**TG 18:0_36:5**

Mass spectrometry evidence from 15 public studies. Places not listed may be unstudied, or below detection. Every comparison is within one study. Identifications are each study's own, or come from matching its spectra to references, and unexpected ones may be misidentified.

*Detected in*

- blood plasma (Homo sapiens)	4 studies
- liver (Mus musculus)	2 studies
- blood serum (Bos taurus)	1 study
- blood serum (Homo sapiens)	1 study
- umbilical cord blood plasma (Homo sapiens)	1 study
- MCF-7 cells (Homo sapiens)	1 study
- T-47D cells (Homo sapiens)	1 study
- feces (Homo sapiens)	1 study
- A549 cells (Homo sapiens)	1 study
- liver tumor (Mus musculus)	1 study
- blood plasma (Mus musculus)	1 study

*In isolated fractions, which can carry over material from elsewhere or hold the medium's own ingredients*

- SH-SY5Y cells, endolysosomes (Homo sapiens)	1 study

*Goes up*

- long-chain triglyceride ketogenic diet vs control diet [plasma of mice bearing A375 human melanoma xenografts]: 2.9× (n=11)
- LCT-MCT ketogenic diet vs control diet [plasma of mice bearing A375 human melanoma xenografts]: 2.6× (n=10)
- long-chain triglyceride ketogenic diet vs control diet [plasma of mice bearing WM3000 human melanoma xenografts]: 4.1× (n=12)
- LCT-MCT ketogenic diet vs control diet [plasma of mice bearing WM3000 human melanoma xenografts]: 4× (n=12); this study has 4 more such comparisons
- TLR3 ligand (48 h) vs no ligand, both preloaded with acetylated LDL [bone marrow-derived macrophages from male C57BL/6J mice]: 4.3× (n=4)
- TLR4 ligand (48 h) vs no ligand, both preloaded with acetylated LDL [bone marrow-derived macrophages from male C57BL/6J mice]: 6.8× (n=4)
- TLR7 ligand (48 h) vs no ligand, both preloaded with acetylated LDL [bone marrow-derived macrophages from male C57BL/6J mice]: 3.9× (n=4)
- high fat diet vs control diet, both PBS injected [liver of adult male C57BL/6N mice]: 4.7× (n=4)
- giredestrant (1 nM, 7 days) vs DMSO [human MCF-7 breast cancer cells]: 1.6× (n=4)
- giredestrant plus palbociclib (7 days) vs DMSO [human MCF-7 breast cancer cells]: 3.9× (n=4)